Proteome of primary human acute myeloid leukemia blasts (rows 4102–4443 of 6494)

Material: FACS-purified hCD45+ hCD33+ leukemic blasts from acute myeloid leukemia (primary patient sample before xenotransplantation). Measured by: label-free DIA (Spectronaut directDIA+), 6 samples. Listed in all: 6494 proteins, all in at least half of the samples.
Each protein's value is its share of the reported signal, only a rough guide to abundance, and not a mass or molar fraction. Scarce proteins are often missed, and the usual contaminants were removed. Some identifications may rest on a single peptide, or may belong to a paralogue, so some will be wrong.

* SZT2 KICSTOR complex protein SZT2 [Q5T011]  20 ppm
* ACTR5 Actin-related protein 5 [Q9H9F9]  20 ppm
* SEPTIN1 Septin-1 [Q8WYJ6]  20 ppm
* VTI1B Vesicle transport through interaction with t-SNAREs homolog 1B [Q9UEU0]  20 ppm
* DNASE1L1 Deoxyribonuclease-1-like 1 [P49184]  20 ppm
* FGD2 FYVE, RhoGEF and PH domain-containing protein 2 [Q7Z6J4]  20 ppm, detected in 3 of 6
* NPL N-acetylneuraminate lyase [Q9BXD5]  20 ppm, detected in 4 of 6
* HMG20A High mobility group protein 20A [Q9NP66]  20 ppm
* Dlgap4 Disks large-associated protein 4 [B1AZP2]  20 ppm
* TBC1D2 TBC1 domain family member 2A [Q9BYX2]  20 ppm
* MTMR1 Phosphatidylinositol-3-phosphate phosphatase MTMR1 [Q13613]  20 ppm
* NCAPH Condensin complex subunit 2 [Q15003]  20 ppm
* MRPS18B Small ribosomal subunit protein mS40 [Q9Y676]  20 ppm
* DHX29 ATP-dependent RNA helicase DHX29 [Q7Z478]  20 ppm
* GDAP2 Ganglioside-induced differentiation-associated protein 2 [Q9NXN4]  20 ppm
* GLA Alpha-galactosidase A [P06280]  20 ppm
* CCDC12 Coiled-coil domain-containing protein 12 [Q8WUD4]  20 ppm
* CPA3 Mast cell carboxypeptidase A [P15088]  20 ppm
* MRPS10 Small ribosomal subunit protein uS10m [P82664]  20 ppm
* DYNLT1 Dynein light chain Tctex-type 1 [P63172]  20 ppm
* TMX2 Thioredoxin-related transmembrane protein 2 [Q9Y320]  20 ppm
* SRD5A3 Polyprenal reductase [Q9H8P0]  20 ppm
* CTBP2 C-terminal-binding protein 2 [P56545]  20 ppm
* CERS5 Ceramide synthase 5 [Q8N5B7]  20 ppm
* CYTH1 Cytohesin-1 [Q15438]  20 ppm
* S100A6 Protein S100-A6 [P06703]  20 ppm, detected in 5 of 6
* CCDC127 Coiled-coil domain-containing protein 127 [Q96BQ5]  20 ppm
* TGOLN2 Trans-Golgi network integral membrane protein 2 [O43493]  20 ppm
* FSAF1 40S small subunit processome assembly factor 1 [Q8NDD1]  20 ppm
* MCRS1 Microspherule protein 1 [Q96EZ8]  20 ppm
* TK2 Thymidine kinase 2, mitochondrial [O00142]  20 ppm
* PTPN12 Tyrosine-protein phosphatase non-receptor type 12 [Q05209]  19 ppm
* TMC8 Transmembrane channel-like protein 8 [Q8IU68]  19 ppm, detected in 5 of 6
* STX11 Syntaxin-11 [O75558]  19 ppm
* ICE2 Little elongation complex subunit 2 [Q659A1]  19 ppm
* QSOX1 Sulfhydryl oxidase 1 [O00391]  19 ppm
* SCRN3 Secernin-3 [Q0VDG4]  19 ppm
* RNF126 E3 ubiquitin-protein ligase RNF126 [Q9BV68]  19 ppm
* DENND4C DENN domain-containing protein 4C [Q5VZ89]  19 ppm
* DHTKD1 2-oxoadipate dehydrogenase complex component E1 [Q96HY7]  19 ppm
* WDR6 tRNA (34-2'-O)-methyltransferase regulator WDR6 [Q9NNW5]  19 ppm
* PPP6R2 Serine/threonine-protein phosphatase 6 regulatory subunit 2 [O75170]  19 ppm
* GPX7 Glutathione peroxidase 7 [Q96SL4]  19 ppm
* SAP30 Histone deacetylase complex subunit SAP30 [O75446]  19 ppm
* ATG4B Cysteine protease ATG4B [Q9Y4P1]  19 ppm
* GALK2 N-acetylgalactosamine kinase [Q01415]  19 ppm
* DHCR7 7-dehydrocholesterol reductase [Q9UBM7]  19 ppm, detected in 5 of 6
* ASPSCR1 Tether containing UBX domain for GLUT4 [Q9BZE9]  19 ppm
* DDX10 Probable ATP-dependent RNA helicase DDX10 [Q13206]  19 ppm
* MORC2 ATPase MORC2 [Q9Y6X9]  19 ppm
* LIG4 DNA ligase 4 [P49917]  19 ppm
* TRAF2 TNF receptor-associated factor 2 [Q12933]  19 ppm
* MX1 Interferon-induced GTP-binding protein Mx1 [P20591]  19 ppm, detected in 5 of 6
* INTS4 Integrator complex subunit 4 [Q96HW7]  19 ppm
* TACO1 Translational activator of cytochrome c oxidase 1 [Q9BSH4]  19 ppm
* BCAT1 Branched-chain-amino-acid aminotransferase, cytosolic [P54687]  19 ppm
* SUGP1 SURP and G-patch domain-containing protein 1 [Q8IWZ8]  19 ppm
* Spryd7 SPRY domain-containing protein 7 [Q3TFQ1]  19 ppm
* TRMU Mitochondrial tRNA-specific 2-thiouridylase 1 [O75648]  19 ppm
* NSL1 Kinetochore-associated protein NSL1 homolog [Q96IY1]  19 ppm
* METTL25 Probable methyltransferase-like protein 25 [Q8N6Q8]  19 ppm
* UBXN1 UBX domain-containing protein 1 [Q04323]  19 ppm
* WDR41 WD repeat-containing protein 41 [Q9HAD4]  19 ppm
* NUDT6 Nucleoside diphosphate-linked moiety X motif 6 [P53370]  19 ppm, detected in 5 of 6
* SDAD1 Protein SDA1 homolog [Q9NVU7]  19 ppm
* PHRF1 PHD and RING finger domain-containing protein 1 [Q9P1Y6]  19 ppm
* PPM1L Protein phosphatase 1L [Q5SGD2]  19 ppm
* PRKCQ Protein kinase C theta type [Q04759]  19 ppm
* NOL8 Nucleolar protein 8 [Q76FK4]  19 ppm
* NCF1 Neutrophil cytosol factor 1 [P14598]  19 ppm, detected in 3 of 6
* CD59 CD59 glycoprotein [P13987]  19 ppm
* Dab2 Disabled homolog 2 [P98078]  19 ppm
* TBC1D7 TBC1 domain family member 7 [Q9P0N9]  19 ppm
* DNAJA2 DnaJ homolog subfamily A member 2 [O60884]  19 ppm
* SNX27 Sorting nexin-27 [Q96L92]  19 ppm
* CDAN1 Codanin-1 [Q8IWY9]  19 ppm, detected in 5 of 6
* CDYL2 Chromodomain Y-like protein 2 [Q8N8U2]  19 ppm
* STK24 Serine/threonine-protein kinase 24 [Q9Y6E0]  19 ppm, detected in 5 of 6
* AHCYL1 S-adenosylhomocysteine hydrolase-like protein 1 [O43865]  19 ppm
* GLS Glutaminase kidney isoform, mitochondrial [O94925]  19 ppm
* DNAJB4 DnaJ homolog subfamily B member 4 [Q9UDY4]  19 ppm
* IGFBP2 Insulin-like growth factor-binding protein 2 [P18065]  19 ppm
* IFRD1 Interferon-related developmental regulator 1 [O00458]  19 ppm
* PDCD5 Programmed cell death protein 5 [O14737]  19 ppm
* Nedd4l E3 ubiquitin-protein ligase NEDD4-like [Q8CFI0]  19 ppm
* PLEKHM2 Pleckstrin homology domain-containing family M member 2 [Q8IWE5]  19 ppm
* CUL7 Cullin-7 [Q14999]  19 ppm
* POT1 Protection of telomeres protein 1 [Q9NUX5]  19 ppm
* ERICH1 Glutamate-rich protein 1 [Q86X53]  19 ppm
* NENF Neudesin [Q9UMX5]  19 ppm
* RBCK1 RanBP-type and C3HC4-type zinc finger-containing protein 1 [Q9BYM8]  19 ppm
* PHAF1 Phagosome assembly factor 1 [Q9BSU1]  19 ppm
* ABRAXAS1 BRCA1-A complex subunit Abraxas 1 [Q6UWZ7]  19 ppm
* RAB11A Ras-related protein Rab-11A [P62491]  19 ppm
* RFXAP Regulatory factor X-associated protein [O00287]  19 ppm
* SUN1 SUN domain-containing protein 1 [O94901]  19 ppm
* Ring1 E3 ubiquitin-protein ligase RING1 [O35730]  19 ppm
* PANK4 4'-phosphopantetheine phosphatase [Q9NVE7]  19 ppm
* SLC29A3 Equilibrative nucleoside transporter 3 [Q9BZD2]  19 ppm
* ZNF687 Zinc finger protein 687 [Q8N1G0]  19 ppm
* ZNF521 Zinc finger protein 521 [Q96K83]  19 ppm, detected in 3 of 6
* RAB29 Ras-related protein Rab-7L1 [O14966]  19 ppm
* SCRN1 Secernin-1 [Q12765]  19 ppm
* CHMP3 Charged multivesicular body protein 3 [Q9Y3E7]  19 ppm
* COIL Coilin [P38432]  19 ppm
* PARP2 Poly [ADP-ribose] polymerase 2 [Q9UGN5]  19 ppm
* SLC2A3 Solute carrier family 2, facilitated glucose transporter member 3 [P11169]  19 ppm, detected in 5 of 6
* INTS12 Integrator complex subunit 12 [Q96CB8]  19 ppm
* CHSY1 Chondroitin sulfate synthase 1 [Q86X52]  19 ppm
* Pick1 PRKCA-binding protein [Q62083]  19 ppm
* AP5Z1 AP-5 complex subunit zeta-1 [O43299]  19 ppm
* XIAP E3 ubiquitin-protein ligase XIAP [P98170]  19 ppm
* Trpc5 Short transient receptor potential channel 5 [Q9QX29]  19 ppm, detected in 4 of 6
* DNMT3B DNA (cytosine-5)-methyltransferase 3B [Q9UBC3]  19 ppm
* IWS1 Protein IWS1 homolog [Q96ST2]  19 ppm
* TSEN54 tRNA-splicing endonuclease subunit Sen54 [Q7Z6J9]  18 ppm
* RABL2A/RABL2B Rab-like protein 2A [Q9UBK7]  18 ppm
* MRPS12 Small ribosomal subunit protein uS12m [O15235]  18 ppm
* TARDBP TAR DNA-binding protein 43 [Q13148]  18 ppm
* SLC9A6 Sodium/hydrogen exchanger 6 [Q92581]  18 ppm
* SNUPN Snurportin-1 [O95149]  18 ppm
* SAT2 Thialysine N-epsilon-acetyltransferase [Q96F10]  18 ppm
* KRT18 Keratin, type I cytoskeletal 18 [P05783]  18 ppm, detected in 4 of 6
* CASP7 Caspase-7 [P55210]  18 ppm
* VPS50 Syndetin [Q96JG6]  18 ppm
* FAR2 Fatty acyl-CoA reductase 2 [Q96K12]  18 ppm
* C19orf47 Uncharacterized protein C19orf47 [Q8N9M1]  18 ppm
* TMEM131 Transmembrane protein 131 [Q92545]  18 ppm, detected in 5 of 6
* TJAP1 Tight junction-associated protein 1 [Q5JTD0]  18 ppm
* RSBN1 Lysine-specific demethylase 9 [Q5VWQ0]  18 ppm
* ZEB2 Zinc finger E-box-binding homeobox 2 [O60315]  18 ppm
* POGLUT2 Protein O-glucosyltransferase 2 [Q6UW63]  18 ppm
* MRPS24 Small ribosomal subunit protein uS3m [Q96EL2]  18 ppm
* SMC6 Structural maintenance of chromosomes protein 6 [Q96SB8]  18 ppm
* XYLB Xylulose kinase [O75191]  18 ppm
* SPATA20 Spermatogenesis-associated protein 20 [Q8TB22]  18 ppm
* SNRPB2 U2 small nuclear ribonucleoprotein B'' [P08579]  18 ppm
* KAT14 Cysteine-rich protein 2-binding protein [Q9H8E8]  18 ppm
* HOOK3 Protein Hook homolog 3 [Q86VS8]  18 ppm
* ANKRD28 Serine/threonine-protein phosphatase 6 regulatory ankyrin repeat subunit A [O15084]  18 ppm
* NDUFA5 NADH dehydrogenase [ubiquinone] 1 alpha subcomplex subunit 5 [Q16718]  18 ppm
* TMEM222 Transmembrane protein 222 [Q9H0R3]  18 ppm
* PORCN Protein-serine O-palmitoleoyltransferase porcupine [Q9H237]  18 ppm
* CD96 T-cell surface protein tactile [P40200]  18 ppm, detected in 5 of 6
* TBC1D22B TBC1 domain family member 22B [Q9NU19]  18 ppm
* SELENOO Protein adenylyltransferase SelO, mitochondrial [Q9BVL4]  18 ppm
* PLEKHF2 Pleckstrin homology domain-containing family F member 2 [Q9H8W4]  18 ppm
* CYB5A Cytochrome b5 [P00167]  18 ppm
* AFG2B ATPase family gene 2 protein homolog B [Q9BVQ7]  18 ppm
* CAMLG Guided entry of tail-anchored proteins factor CAMLG [P49069]  18 ppm
* CXXC1 CXXC-type zinc finger protein 1 [Q9P0U4]  18 ppm
* DDAH1 N(G),N(G)-dimethylarginine dimethylaminohydrolase 1 [O94760]  18 ppm
* ATP6AP2 Renin receptor [O75787]  18 ppm
* DHX8 ATP-dependent RNA helicase DHX8 [Q14562]  18 ppm
* TRIP11 Thyroid receptor-interacting protein 11 [Q15643]  18 ppm
* FCER1G High affinity immunoglobulin epsilon receptor subunit gamma [P30273]  18 ppm, detected in 3 of 6
* NIBAN2 Protein Niban 2 [Q96TA1]  18 ppm
* KMT2A Histone-lysine N-methyltransferase 2A [Q03164]  18 ppm
* SPR Sepiapterin reductase [P35270]  18 ppm
* TRPT1 tRNA 2'-phosphotransferase 1 [Q86TN4]  18 ppm
* Exoc6b Exocyst complex component 6B [A6H5Z3]  18 ppm
* QRICH1 Transcriptional regulator QRICH1 [Q2TAL8]  18 ppm
* Clcn6 H(+)/Cl(-) exchange transporter 6 [O35454]  18 ppm
* TRIOBP TRIO and F-actin-binding protein [Q9H2D6]  18 ppm
* Ppard Peroxisome proliferator-activated receptor delta [P35396]  18 ppm
* HERC3 Probable E3 ubiquitin-protein ligase HERC3 [Q15034]  18 ppm
* SENP1 Sentrin-specific protease 1 [Q9P0U3]  18 ppm
* INO80E INO80 complex subunit E [Q8NBZ0]  18 ppm
* ANKMY2 Ankyrin repeat and MYND domain-containing protein 2 [Q8IV38]  18 ppm
* TMEM30A Cell cycle control protein 50A [Q9NV96]  18 ppm
* HAUS5 HAUS augmin-like complex subunit 5 [O94927]  18 ppm
* ATP13A2 Polyamine-transporting ATPase 13A2 [Q9NQ11]  18 ppm
* UHRF1 E3 ubiquitin-protein ligase UHRF1 [Q96T88]  18 ppm
* ANKZF1 tRNA endonuclease ANKZF1 [Q9H8Y5]  18 ppm
* AHR Aryl hydrocarbon receptor [P35869]  18 ppm
* SERAC1 Protein SERAC1 [Q96JX3]  18 ppm
* ARK2N Protein ARK2N [Q96B23]  18 ppm, detected in 3 of 6
* SPG11 Spatacsin [Q96JI7]  18 ppm
* POLI DNA polymerase iota [Q9UNA4]  18 ppm
* RABGGTB Geranylgeranyl transferase type-2 subunit beta [P53611]  18 ppm
* ZBTB11 Zinc finger and BTB domain-containing protein 11 [O95625]  18 ppm
* PDLIM7 PDZ and LIM domain protein 7 [Q9NR12]  18 ppm
* PDCD10 Programmed cell death protein 10 [Q9BUL8]  18 ppm, detected in 4 of 6
* FUT8 Alpha-(1,6)-fucosyltransferase [Q9BYC5]  18 ppm
* PTRHD1 Putative peptidyl-tRNA hydrolase PTRHD1 [Q6GMV3]  18 ppm
* FLT3 Receptor-type tyrosine-protein kinase FLT3 [P36888]  18 ppm
* IL1B Interleukin-1 beta [P01584]  18 ppm, detected in 4 of 6
* ZNF185 Zinc finger protein 185 [O15231]  18 ppm, detected in 5 of 6
* L3MBTL3 Lethal(3)malignant brain tumor-like protein 3 [Q96JM7]  18 ppm
* IFIT1 Antiviral innate immune response effector IFIT1 [P09914]  18 ppm
* RASSF5 Ras association domain-containing protein 5 [Q8WWW0]  18 ppm
* MAP4K2 Mitogen-activated protein kinase kinase kinase kinase 2 [Q12851]  18 ppm
* HYI Putative hydroxypyruvate isomerase [Q5T013]  18 ppm
* PCBD1 Pterin-4-alpha-carbinolamine dehydratase [P61457]  18 ppm
* PTPRA Receptor-type tyrosine-protein phosphatase alpha [P18433]  18 ppm
* MRPL11 Large ribosomal subunit protein uL11m [Q9Y3B7]  18 ppm
* ACP6 Lysophosphatidic acid phosphatase type 6 [Q9NPH0]  18 ppm
* HDHD2 Haloacid dehalogenase-like hydrolase domain-containing protein 2 [Q9H0R4]  18 ppm
* DMXL2 DmX-like protein 2 [Q8TDJ6]  18 ppm
* GAMT Guanidinoacetate N-methyltransferase [Q14353]  18 ppm
* CCNC Cyclin-C [P24863]  18 ppm
* KDM8 Bifunctional peptidase and arginyl-hydroxylase JMJD5 [Q8N371]  18 ppm
* UFC1 Ubiquitin-fold modifier-conjugating enzyme 1 [Q9Y3C8]  18 ppm
* UQCR10 Cytochrome b-c1 complex subunit 9 [Q9UDW1]  18 ppm
* RAD21 Double-strand-break repair protein rad21 homolog [O60216]  18 ppm
* COMMD7 COMM domain-containing protein 7 [Q86VX2]  18 ppm
* RBMS1 RNA-binding motif, single-stranded-interacting protein 1 [P29558]  18 ppm
* USP4 Ubiquitin carboxyl-terminal hydrolase 4 [Q13107]  18 ppm
* AAR2 Protein AAR2 homolog [Q9Y312]  18 ppm
* CCDC59 Thyroid transcription factor 1-associated protein 26 [Q9P031]  18 ppm, detected in 5 of 6
* MAZ Myc-associated zinc finger protein [P56270]  18 ppm
* NDC80 Kinetochore protein NDC80 homolog [O14777]  18 ppm
* POLE DNA polymerase epsilon catalytic subunit A [Q07864]  18 ppm
* CIAO2A Cytosolic iron-sulfur assembly component 2A [Q9H5X1]  17 ppm, detected in 5 of 6
* KIF1B Kinesin-like protein KIF1B [O60333]  17 ppm, detected in 5 of 6
* Tubb1 Tubulin beta-1 chain [A2AQ07]  17 ppm
* UBXN4 UBX domain-containing protein 4 [Q92575]  17 ppm
* RCCD1 RCC1 domain-containing protein 1 [A6NED2]  17 ppm
* RPL36A Large ribosomal subunit protein eL42 [P83881]  17 ppm
* SNX14 Sorting nexin-14 [Q9Y5W7]  17 ppm
* HLCS Biotin--protein ligase [P50747]  17 ppm
* GSTM1 Glutathione S-transferase Mu 1 [P09488]  17 ppm
* ABR Active breakpoint cluster region-related protein [Q12979]  17 ppm
* FBXO30 F-box only protein 30 [Q8TB52]  17 ppm
* MLST8 Target of rapamycin complex subunit LST8 [Q9BVC4]  17 ppm
* INPPL1 Phosphatidylinositol 3,4,5-trisphosphate 5-phosphatase 2 [O15357]  17 ppm
* PDE6D Retinal rod rhodopsin-sensitive cGMP 3',5'-cyclic phosphodiesterase subunit delta [O43924]  17 ppm
* PLBD1 Phospholipase B-like 1 [Q6P4A8]  17 ppm, detected in 5 of 6
* HNRNPDL Heterogeneous nuclear ribonucleoprotein D-like [O14979]  17 ppm
* INTS14 Integrator complex subunit 14 [Q96SY0]  17 ppm
* AK6 Adenylate kinase isoenzyme 6 [Q9Y3D8]  17 ppm
* KCNN4 Intermediate conductance calcium-activated potassium channel protein 4 [O15554]  17 ppm
* Fcf1 rRNA-processing protein FCF1 homolog [Q9CTH6]  17 ppm
* WNK1 Serine/threonine-protein kinase WNK1 [Q9H4A3]  17 ppm
* KNL1 Outer kinetochore KNL1 complex subunit KNL1 [Q8NG31]  17 ppm, detected in 4 of 6
* RREB1 Ras-responsive element-binding protein 1 [Q92766]  17 ppm
* PAG1 Phosphoprotein associated with glycosphingolipid-enriched microdomains 1 [Q9NWQ8]  17 ppm, detected in 5 of 6
* TRIM38 E3 ubiquitin-protein ligase TRIM38 [O00635]  17 ppm
* PEX1 Peroxisomal ATPase PEX1 [O43933]  17 ppm
* TBL1X F-box-like/WD repeat-containing protein TBL1X [O60907]  17 ppm
* G3BP2 Ras GTPase-activating protein-binding protein 2 [Q9UN86]  17 ppm
* HSPA2 Heat shock-related 70 kDa protein 2 [P54652]  17 ppm, detected in 5 of 6
* CCDC25 Coiled-coil domain-containing protein 25 [Q86WR0]  17 ppm
* SPAST Spastin [Q9UBP0]  17 ppm
* DUSP11 RNA/RNP complex-1-interacting phosphatase [O75319]  17 ppm
* CPNE8 Copine-8 [Q86YQ8]  17 ppm
* CNOT6L CCR4-NOT transcription complex subunit 6-like [Q96LI5]  17 ppm
* NUDT4B/NUDT4 Diphosphoinositol polyphosphate phosphohydrolase NUDT4B [A0A024RBG1]  17 ppm
* FPGS Folylpolyglutamate synthase, mitochondrial [Q05932]  17 ppm
* PGM3 Phosphoacetylglucosamine mutase [O95394]  17 ppm
* FAM117A Protein FAM117A [Q9C073]  17 ppm
* ARFRP1 ADP-ribosylation factor-related protein 1 [Q13795]  17 ppm
* BAZ2B Bromodomain adjacent to zinc finger domain protein 2B [Q9UIF8]  17 ppm
* Zdhhc3 Palmitoyltransferase ZDHHC3 [Q8R173]  17 ppm
* THG1L Probable tRNA(His) guanylyltransferase [Q9NWX6]  17 ppm
* CTBP1 C-terminal-binding protein 1 [Q13363]  17 ppm
* ZFYVE19 Abscission/NoCut checkpoint regulator [Q96K21]  17 ppm
* MTX2 Metaxin-2 [O75431]  17 ppm
* PPCDC Phosphopantothenoylcysteine decarboxylase [Q96CD2]  17 ppm
* INTS9 Integrator complex subunit 9 [Q9NV88]  17 ppm
* PPM1A Protein phosphatase 1A [P35813]  17 ppm
* DCUN1D5 DCN1-like protein 5 [Q9BTE7]  17 ppm
* VAMP8 Vesicle-associated membrane protein 8 [Q9BV40]  17 ppm
* TENT2 Poly(A) RNA polymerase GLD2 [Q6PIY7]  17 ppm
* GTPBP1 GTP-binding protein 1 [O00178]  17 ppm
* CPSF3 Cleavage and polyadenylation specificity factor subunit 3 [Q9UKF6]  17 ppm
* SLC2A5 Solute carrier family 2, facilitated glucose transporter member 5 [P22732]  17 ppm
* TFDP2 Transcription factor Dp-2 [Q14188]  17 ppm
* BCAS2 Pre-mRNA-splicing factor SPF27 [O75934]  17 ppm
* RNASE6 Ribonuclease K6 [Q93091]  17 ppm
* Sik2 Serine/threonine-protein kinase SIK2 [Q8CFH6]  17 ppm, detected in 5 of 6
* IFI30 Gamma-interferon-inducible lysosomal thiol reductase [P13284]  17 ppm, detected in 5 of 6
* CDC123 Translation initiation factor eIF2 assembly protein [O75794]  17 ppm
* TOE1 Target of EGR1 protein 1 [Q96GM8]  17 ppm
* LRR1 Leucine-rich repeat protein 1 [Q96L50]  17 ppm
* LPIN1 Phosphatidate phosphatase LPIN1 [Q14693]  17 ppm
* USP40 Ubiquitin carboxyl-terminal hydrolase 40 [Q9NVE5]  17 ppm
* ACSS2 Acetyl-coenzyme A synthetase, cytoplasmic [Q9NR19]  17 ppm
* ENPP4 Bis(5'-adenosyl)-triphosphatase ENPP4 [Q9Y6X5]  17 ppm
* MON1B Vacuolar fusion protein MON1 homolog B [Q7L1V2]  17 ppm
* CALCOCO1 Calcium-binding and coiled-coil domain-containing protein 1 [Q9P1Z2]  17 ppm
* FAR1 Fatty acyl-CoA reductase 1 [Q8WVX9]  17 ppm
* ZKSCAN1 Zinc finger protein with KRAB and SCAN domains 1 [P17029]  17 ppm
* MRPL32 Large ribosomal subunit protein bL32m [Q9BYC8]  17 ppm
* CCDC51 Mitochondrial potassium channel [Q96ER9]  17 ppm
* YRDC Threonylcarbamoyl-AMP synthase [Q86U90]  17 ppm
* EDC3 Enhancer of mRNA-decapping protein 3 [Q96F86]  17 ppm
* RIMOC1 RAB7A-interacting MON1-CCZ1 complex subunit 1 [A6NDU8]  17 ppm
* VPS8 Vacuolar protein sorting-associated protein 8 homolog [Q8N3P4]  17 ppm
* CHMP4B Charged multivesicular body protein 4b [Q9H444]  17 ppm
* MEN1 Menin [O00255]  17 ppm
* CALCOCO2 Calcium-binding and coiled-coil domain-containing protein 2 [Q13137]  17 ppm
* UBN1 Ubinuclein-1 [Q9NPG3]  17 ppm
* ZFP36L2 mRNA decay activator protein ZFP36L2 [P47974]  17 ppm
* HECTD1 E3 ubiquitin-protein ligase HECTD1 [Q9ULT8]  17 ppm
* UACA Uveal autoantigen with coiled-coil domains and ankyrin repeats [Q9BZF9]  17 ppm, detected in 5 of 6
* ANKLE2 Ankyrin repeat and LEM domain-containing protein 2 [Q86XL3]  17 ppm
* HPGDS Hematopoietic prostaglandin D synthase [O60760]  17 ppm, detected in 4 of 6
* KPNA3 Importin subunit alpha-4 [O00505]  17 ppm
* WAC WW domain-containing adapter protein with coiled-coil [Q9BTA9]  17 ppm
* IFT140 Intraflagellar transport protein 140 homolog [Q96RY7]  17 ppm
* LAMTOR5 Ragulator complex protein LAMTOR5 [O43504]  17 ppm
* HBS1L HBS1-like protein [Q9Y450]  17 ppm
* TTF2 Transcription termination factor 2 [Q9UNY4]  17 ppm
* BRD1 Bromodomain-containing protein 1 [O95696]  17 ppm
* CENPN Centromere protein N [Q96H22]  17 ppm
* SPTLC3 Serine palmitoyltransferase 3 [Q9NUV7]  17 ppm, detected in 5 of 6
* PUS10 tRNA pseudouridine synthase Pus10 [Q3MIT2]  17 ppm
* COG1 Conserved oligomeric Golgi complex subunit 1 [Q8WTW3]  17 ppm
* TRABD TraB domain-containing protein [Q9H4I3]  17 ppm
* IRF5 Interferon regulatory factor 5 [Q13568]  16 ppm
* MOB2 MOB kinase activator 2 [Q70IA6]  16 ppm
* REPS1 RalBP1-associated Eps domain-containing protein 1 [Q96D71]  16 ppm
* ZMYM3 Zinc finger MYM-type protein 3 [Q14202]  16 ppm
* SEH1L Nucleoporin SEH1 [Q96EE3]  16 ppm
* RAF1 RAF proto-oncogene serine/threonine-protein kinase [P04049]  16 ppm
* TTC4 Tetratricopeptide repeat protein 4 [O95801]  16 ppm
* Golph3l Golgi phosphoprotein 3-like [Q8R088]  16 ppm
* LRRC41 Leucine-rich repeat-containing protein 41 [Q15345]  16 ppm
* COL1A2 Collagen alpha-2(I) chain [P08123]  16 ppm
* JUNB Transcription factor JunB [P17275]  16 ppm, detected in 5 of 6
* COQ8B Atypical kinase COQ8B, mitochondrial [Q96D53]  16 ppm
* GPN1 GPN-loop GTPase 1 [Q9HCN4]  16 ppm
* TRIP4 Activating signal cointegrator 1 [Q15650]  16 ppm
* RPS6KA5 Ribosomal protein S6 kinase alpha-5 [O75582]  16 ppm
* HAUS4 HAUS augmin-like complex subunit 4 [Q9H6D7]  16 ppm, detected in 5 of 6
* NCK1 SH2/SH3 adapter protein NCK1 [P16333]  16 ppm
* MYO1C Unconventional myosin-Ic [O00159]  16 ppm, detected in 5 of 6
* ZNF362 Zinc finger protein 362 [Q5T0B9]  16 ppm
* VNN2 Pantetheine hydrolase VNN2 [O95498]  16 ppm, detected in 4 of 6
* ZC3H7A Zinc finger CCCH domain-containing protein 7A [Q8IWR0]  16 ppm
* CCNL2 Cyclin-L2 [Q96S94]  16 ppm
* TSEN2 tRNA-splicing endonuclease subunit Sen2 [Q8NCE0]  16 ppm
* MADD MAP kinase-activating death domain protein [Q8WXG6]  16 ppm
* CRACR2A EF-hand calcium-binding domain-containing protein 4B [Q9BSW2]  16 ppm
* KTI12 Protein KTI12 homolog [Q96EK9]  16 ppm
* YTHDC1 YTH domain-containing protein 1 [Q96MU7]  16 ppm
* GOLIM4 Golgi integral membrane protein 4 [O00461]  16 ppm
* ITCH E3 ubiquitin-protein ligase Itchy homolog [Q96J02]  16 ppm
* JAK1 Tyrosine-protein kinase JAK1 [P23458]  16 ppm
* RBM17 Splicing factor 45 [Q96I25]  16 ppm
* TLK1 Serine/threonine-protein kinase tousled-like 1 [Q9UKI8]  16 ppm